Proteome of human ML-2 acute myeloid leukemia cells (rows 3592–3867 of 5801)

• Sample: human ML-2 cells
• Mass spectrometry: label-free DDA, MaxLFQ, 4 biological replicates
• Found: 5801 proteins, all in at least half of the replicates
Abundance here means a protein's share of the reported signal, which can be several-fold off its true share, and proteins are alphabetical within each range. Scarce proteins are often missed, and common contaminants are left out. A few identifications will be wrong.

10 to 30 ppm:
• ABCC4 (ATP-binding cassette sub-family C member 4)
• ABHD16A (Phosphatidylserine lipase ABHD16A)
• ACTR10 (Actin-related protein 10)
• AFTPH (Aftiphilin)
• AKAP11 (A-kinase anchor protein 11)
• AKT2 (RAC-beta serine/threonine-protein kinase)
• ALG11 (GDP-Man:Man(3)GlcNAc(2)-PP-Dol alpha-1,2-mannosyltransferase)
• ALG8 (Dolichyl pyrophosphate Glc1Man9GlcNAc2 alpha-1,3-glucosyltransferase)
• ANKRD17 (Ankyrin repeat domain-containing protein 17)
• APOOL (MICOS complex subunit MIC27)
• ARID1B (AT-rich interactive domain-containing protein 1B)
• ARL3 (ADP-ribosylation factor-like protein 3)
• ARPC1A (Actin-related protein 2/3 complex subunit 1A)
• ARRB2 (Beta-arrestin-2)
• ATAD2B (ATPase family AAA domain-containing protein 2B)
• ATE1 (Arginyl-tRNA--protein transferase 1)
• ATG4B (Cysteine protease ATG4B)
• ATP6AP1 (V-type proton ATPase subunit S1)
• BCKDHB (2-oxoisovalerate dehydrogenase subunit beta, mitochondrial)
• BLTP3A (Bridge-like lipid transfer protein family member 3A)
• BLTP3B (Bridge-like lipid transfer protein family member 3B)
• BORCS7 (BLOC-1-related complex subunit 7)
• BRAP (BRCA1-associated protein)
• BRD1 (Bromodomain-containing protein 1)
• BRD8 (Bromodomain-containing protein 8)
• BUD23 (18S rRNA (guanine-N(7))-methyltransferase)
• C11orf54 (Ester hydrolase C11orf54)
• C11orf98 (Uncharacterized protein C11orf98)
• C8orf82 (UPF0598 protein C8orf82)
• CAMK1 (Calcium/calmodulin-dependent protein kinase type 1)
• CAMSAP1 (Calmodulin-regulated spectrin-associated protein 1)
• CASP7 (Caspase-7)
• CCDC25 (Coiled-coil domain-containing protein 25)
• CCNA2 (Cyclin-A2)
• CCNL1 (Cyclin-L1)
• CD2AP (CD2-associated protein)
• CEBPB (CCAAT/enhancer-binding protein beta)
• CELF1 (CUGBP Elav-like family member 1)
• CEP350 (Centrosome-associated protein 350)
• CFAP20 (Cilia- and flagella-associated protein 20)
• CFDP1 (Craniofacial development protein 1)
• CHMP2A (Charged multivesicular body protein 2a)
• CHMP2B (Charged multivesicular body protein 2b)
• CHMP6 (Charged multivesicular body protein 6)
• CIAO2A (Cytosolic iron-sulfur assembly component 2A)
• CLEC2B (C-type lectin domain family 2 member B)
• CLK3 (Dual specificity protein kinase CLK3)
• COPS7A (COP9 signalosome complex subunit 7a)
• COQ6 (Ubiquinone biosynthesis monooxygenase COQ6, mitochondrial)
• COX20 (Cytochrome c oxidase assembly protein COX20, mitochondrial)
• CREBBP (CREB-binding protein)
• CTSL (Procathepsin L)
• CYBA (Cytochrome b-245 light chain)
• CYBC1 (Cytochrome b-245 chaperone 1)
• DACH1 (Dachshund homolog 1)
• DCP1B (mRNA-decapping enzyme 1B)
• DCUN1D5 (DCN1-like protein 5)
• DEGS1 (Sphingolipid delta(4)-desaturase DES1)
• DENND1C (DENN domain-containing protein 1C)
• DERL1 (Derlin-1)
• DGKA (Diacylglycerol kinase alpha)
• DHRS9 (Dehydrogenase/reductase SDR family member 9)
• DPP8 (Dipeptidyl peptidase 8)
• DUSP12 (Dual specificity protein phosphatase 12)
• ECI2 (Enoyl-CoA delta isomerase 2)
• EFR3A (Protein EFR3 homolog A)
• EIF4EBP2 (Eukaryotic translation initiation factor 4E-binding protein 2)
• ERBIN (Erbin)
• ERGIC2 (Endoplasmic reticulum-Golgi intermediate compartment protein 2)
• ERI1 (3'-5' exoribonuclease 1)
• ETNK1 (Ethanolamine kinase 1)
• EXOSC1 (Exosome complex component CSL4)
• FAM76B (Protein FAM76B)
• FAM98A (Protein FAM98A)
• FASTKD2 (FAST kinase domain-containing protein 2, mitochondrial)
• FBXO7 (F-box only protein 7)
• FIBP (Acidic fibroblast growth factor intracellular-binding protein)
• FIS1 (Mitochondrial fission 1 protein)
• FLYWCH2 (FLYWCH family member 2)
• FMR1 (Fragile X messenger ribonucleoprotein 1)
• FNDC3B (Fibronectin type III domain-containing protein 3B)
• FNTB (Protein farnesyltransferase subunit beta)
• FOXP1 (Forkhead box protein P1)
• FUNDC2 (FUN14 domain-containing protein 2)
• FXN (Frataxin, mitochondrial)
• GADD45GIP1 (Large ribosomal subunit protein mL64)
• GALK2 (N-acetylgalactosamine kinase)
• GATD1 (Glutamine amidotransferase-like class 1 domain-containing protein 1)
• GCFC2 (Intron Large complex component GCFC2)
• GFI1 (Zinc finger protein Gfi-1)
• GFM2 (Ribosome-releasing factor 2, mitochondrial)
• GGA3 (ADP-ribosylation factor-binding protein GGA3)
• GINS4 (DNA replication complex GINS protein SLD5)
• GLIPR2 (Golgi-associated plant pathogenesis-related protein 1)
• GNPNAT1 (Glucosamine 6-phosphate N-acetyltransferase)
• GOLGA5 (Golgin subfamily A member 5)
• GOLPH3L (Golgi phosphoprotein 3-like)
• GPATCH8 (G patch domain-containing protein 8)
• GPN1 (GPN-loop GTPase 1)
• GSK3A (Glycogen synthase kinase-3 alpha)
• GTF2E1 (General transcription factor IIE subunit 1)
• GTPBP10 (GTP-binding protein 10)
• H7C417 (CRAL-TRIO domain-containing protein)
• HAUS4 (HAUS augmin-like complex subunit 4)
• HAUS6 (HAUS augmin-like complex subunit 6)
• HAX1 (HCLS1-associated protein X-1)
• HMBS (Porphobilinogen deaminase)
• HMGN4 (High mobility group nucleosome-binding domain-containing protein 4)
• HNMT (Histamine N-methyltransferase)
• HS2ST1 (Heparan sulfate 2-O-sulfotransferase 1)
• IER3IP1 (Immediate early response 3-interacting protein 1)
• IFI16 (Gamma-interferon-inducible protein 16)
• IL16 (Pro-interleukin-16)
• IMP4 (U3 small nucleolar ribonucleoprotein protein IMP4)
• INTS11 (Integrator complex subunit 11)
• IQGAP3 (Ras GTPase-activating-like protein IQGAP3)
• IRAK1 (Interleukin-1 receptor-associated kinase 1)
• IRF8 (Interferon regulatory factor 8)
• IRGQ (Immunity-related GTPase family Q protein)
• ISG15 (Ubiquitin-like protein ISG15)
• KCTD12 (BTB/POZ domain-containing protein KCTD12)
• KHNYN (Protein KHNYN)
• KIAA1217 (Sickle tail protein homolog)
• KIN (DNA/RNA-binding protein KIN17)
• KNOP1 (Lysine-rich nucleolar protein 1)
• L3MBTL2 (Lethal(3)malignant brain tumor-like protein 2)
• LETMD1 (LETM1 domain-containing protein 1)
• LIMD1 (LIM domain-containing protein 1)
• LLPH (Protein LLP homolog)
• LPP (Lipoma-preferred partner)
• LRWD1 (Leucine-rich repeat and WD repeat-containing protein 1)
• LSM1 (U6 snRNA-associated Sm-like protein LSm1)
• MAEA (E3 ubiquitin-protein transferase MAEA)
• MANBA (Beta-mannosidase)
• MAP4K4 (Mitogen-activated protein kinase kinase kinase kinase 4)
• MAPK3 (Mitogen-activated protein kinase 3)
• MAVS (Mitochondrial antiviral-signaling protein)
• MBD2 (Methyl-CpG-binding domain protein 2)
• MCM3AP (Germinal-center associated nuclear protein)
• ME1 (NADP-dependent malic enzyme)
• MED14 (Mediator of RNA polymerase II transcription subunit 14)
• MED15 (Mediator of RNA polymerase II transcription subunit 15)
• MED16 (Mediator of RNA polymerase II transcription subunit 16)
• METTL1 (tRNA (guanine-N(7)-)-methyltransferase)
• METTL16 (RNA N(6)-adenosine-methyltransferase METTL16)
• MIDEAS (Mitotic deacetylase-associated SANT domain protein)
• MOSPD2 (Motile sperm domain-containing protein 2)
• MRPL23 (Large ribosomal subunit protein uL23m)
• MTIF3 (Translation initiation factor IF-3, mitochondrial)
• MTM1 (Myotubularin)
• MYB (Transcriptional activator Myb)
• NACC1 (Nucleus accumbens-associated protein 1)
• NADK (NAD kinase)
• NDUFB3 (NADH dehydrogenase [ubiquinone] 1 beta subcomplex subunit 3)
• NDUFB5 (NADH dehydrogenase [ubiquinone] 1 beta subcomplex subunit 5, mitochondrial)
• NDUFC2/NDUFC2-KCTD14 (NADH dehydrogenase [ubiquinone] 1 subunit C2)
• NDUFV2 (NADH dehydrogenase [ubiquinone] flavoprotein 2, mitochondrial)
• NEDD1 (Protein NEDD1)
• NFATC1 (Nuclear factor of activated T-cells, cytoplasmic 1)
• NFU1 (NFU1 iron-sulfur cluster scaffold homolog, mitochondrial)
• NMRAL1 (NmrA-like family domain-containing protein 1)
• NOP10 (H/ACA ribonucleoprotein complex subunit 3)
• NQO2 (Ribosyldihydronicotinamide dehydrogenase [quinone])
• NT5C (5'(3')-deoxyribonucleotidase, cytosolic type)
• NUDT16L1 (Tudor-interacting repair regulator protein)
• OBI1 (ORC ubiquitin ligase 1)
• ORC4 (Origin recognition complex subunit 4)
• OTUD4 (OTU domain-containing protein 4)
• PALS2 (Protein PALS2)
• PAN2 (PAN2-PAN3 deadenylation complex catalytic subunit PAN2)
• PATL1 (Protein PAT1 homolog 1)
• PBXIP1 (Pre-B-cell leukemia transcription factor-interacting protein 1)
• PDP1 ([Pyruvate dehydrogenase [acetyl-transferring]]-phosphatase 1, mitochondrial)
• PDPR (Pyruvate dehydrogenase phosphatase regulatory subunit, mitochondrial)
• PHF8 (Histone lysine demethylase PHF8)
• PIP5K1A (Phosphatidylinositol 4-phosphate 5-kinase type-1 alpha)
• PLCB3 (1-phosphatidylinositol 4,5-bisphosphate phosphodiesterase beta-3)
• PLK1 (Serine/threonine-protein kinase PLK1)
• PNKD (Probable thioesterase PNKD)
• POLE4 (DNA polymerase epsilon subunit 4)
• POLR2G (DNA-directed RNA polymerase II subunit RPB7)
• POLR2M (DNA-directed RNA polymerase II subunit GRINL1A, isoforms 4/5)
• POLR3B (DNA-directed RNA polymerase III subunit RPC2)
• POM121 (Nuclear envelope pore membrane protein POM 121)
• PPP1R18 (Phostensin)
• PPP2R5C (Serine/threonine-protein phosphatase 2A 56 kDa regulatory subunit gamma isoform)
• PPP2R5E (Serine/threonine-protein phosphatase 2A 56 kDa regulatory subunit epsilon isoform)
• PRCC (Proline-rich protein PRCC)
• PRKAB1 (5'-AMP-activated protein kinase subunit beta-1)
• PRKAR2B (cAMP-dependent protein kinase type II-beta regulatory subunit)
• PRSS57 (Serine protease 57)
• PSAT1 (Phosphoserine aminotransferase)
• PSMG2 (Proteasome assembly chaperone 2)
• PTEN (Phosphatidylinositol 3,4,5-trisphosphate 3-phosphatase and dual-specificity protein phosphatase PTEN)
• PTGR3 (Prostaglandin reductase 3)
• PTP4A2 (Protein tyrosine phosphatase type IVA 2)
• QTRT1 (Queuine tRNA-ribosyltransferase catalytic subunit 1)
• RAB31 (Ras-related protein Rab-31)
• RAB4B (Ras-related protein Rab-4B)
• RAD18 (E3 ubiquitin-protein ligase RAD18)
• RALGAPB (Ral GTPase-activating protein subunit beta)
• RBPJ (Recombining binding protein suppressor of hairless)
• RDH13 (Retinol dehydrogenase 13)
• RIMOC1 (RAB7A-interacting MON1-CCZ1 complex subunit 1)
• RMND5A (E3 ubiquitin-protein transferase RMND5A)
• RNF113A (E3 ubiquitin-protein ligase RNF113A)
• RNF181 (E3 ubiquitin-protein ligase RNF181)
• RNF214 (RING finger protein 214)
• ROMO1 (Reactive oxygen species modulator 1)
• RPP30 (Ribonuclease P protein subunit p30)
• RPS6KA4 (Ribosomal protein S6 kinase alpha-4)
• RPS6KB1 (Ribosomal protein S6 kinase beta-1)
• RRAGC (Ras-related GTP-binding protein C)
• SACS (Sacsin)
• SAP30 (Histone deacetylase complex subunit SAP30)
• SCAMP4 (Secretory carrier-associated membrane protein 4)
• SEPHS2 (Selenide, water dikinase 2)
• SERINC1 (Serine incorporator 1)
• SFXN4 (Sideroflexin-4)
• SHCBP1 (SHC SH2 domain-binding protein 1)
• SHKBP1 (SH3KBP1-binding protein 1)
• SHPK (Sedoheptulokinase)
• SIGMAR1 (Sigma non-opioid intracellular receptor 1)
• SLC19A1 (Reduced folate transporter)
• SLC2A1 (Solute carrier family 2, facilitated glucose transporter member 1)
• SLC33A1 (Acetyl-coenzyme A transporter 1)
• SLX9 (Ribosome biogenesis protein SLX9 homolog)
• SMAD2 (Mothers against decapentaplegic homolog 2)
• SMYD5 (Protein-lysine N-trimethyltransferase SMYD5)
• STX3 (Syntaxin-3)
• SYNRG (Synergin gamma)
• TAB1 (TGF-beta-activated kinase 1 and MAP3K7-binding protein 1)
• TACC2 (Transforming acidic coiled-coil-containing protein 2)
• TAF6L (TAF6-like RNA polymerase II p300/CBP-associated factor-associated factor 65 kDa subunit 6L)
• TATDN1 (Deoxyribonuclease TATDN1)
• TAX1BP1 (Tax1-binding protein 1)
• TAX1BP3 (Tax1-binding protein 3)
• TBC1D22A (TBC1 domain family member 22A)
• TDP1 (Tyrosyl-DNA phosphodiesterase 1)
• TFB2M (Dimethyladenosine transferase 2, mitochondrial)
• THTPA (Thiamine-triphosphatase)
• TIMM17B (Mitochondrial import inner membrane translocase subunit Tim17-B)
• TIMM23/TIMM23B (Mitochondrial import inner membrane translocase subunit Tim23)
• TIMM8A (Mitochondrial import inner membrane translocase subunit Tim8 A)
• TLK2 (Serine/threonine-protein kinase tousled-like 2)
• TMEM14C (Transmembrane protein 14C)
• TMF1 (TATA element modulatory factor)
• TOE1 (Target of EGR1 protein 1)
• TOM1 (Target of Myb1 membrane trafficking protein)
• TOX4 (TOX high mobility group box family member 4)
• TRABD (TraB domain-containing protein)
• TRAPPC12 (Trafficking protein particle complex subunit 12)
• TRAPPC9 (Trafficking protein particle complex subunit 9)
• TRIM26 (Tripartite motif-containing protein 26)
• TRIM5 (Tripartite motif-containing protein 5)
• UBE2E2 (Ubiquitin-conjugating enzyme E2 E2)
• UBE2J1 (Ubiquitin-conjugating enzyme E2 J1)
• UBE2L6 (Ubiquitin/ISG15-conjugating enzyme E2 L6)
• UBFD1 (Ubiquitin domain-containing protein UBFD1)
• UBL4A (Ubiquitin-like protein 4A)
• UBR2 (E3 ubiquitin-protein ligase UBR2)
• UHRF2 (E3 ubiquitin-protein ligase UHRF2)
• UNG (Uracil-DNA glycosylase)
• UNK (RING finger protein unkempt homolog)
• USP3 (Ubiquitin carboxyl-terminal hydrolase 3)
• USP32 (Ubiquitin carboxyl-terminal hydrolase 32)
• UTP25 (U3 small nucleolar RNA-associated protein 25 homolog)
• VARS2 (Valine--tRNA ligase, mitochondrial)
• VLDLR (Very low-density lipoprotein receptor)
• VPS45 (Vacuolar protein sorting-associated protein 45)
• VPS53 (Vacuolar protein sorting-associated protein 53 homolog)
• WDR91 (WD repeat-containing protein 91)
• YEATS4 (YEATS domain-containing protein 4)
• ZBTB11 (Zinc finger and BTB domain-containing protein 11)
• ZKSCAN1 (Zinc finger protein with KRAB and SCAN domains 1)
• ZWINT (Outer kinetochore KNL1 complex subunit ZWINT)